## Plasmodium falciparum PF3D7_0619900 Splicing factor 3A subunit 2, putative

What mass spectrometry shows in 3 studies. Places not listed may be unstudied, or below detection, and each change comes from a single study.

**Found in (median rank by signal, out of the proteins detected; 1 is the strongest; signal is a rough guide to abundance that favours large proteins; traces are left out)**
- gametocytes | no. 1400 of 4300 (1 study)
- cultured cells | no. 1600 of 3800 (2 studies, 1400 to 1900)
- asexual blood stage (Plasmodium falciparum with Homo sapiens) | no. 2300 of 5900 (1 study)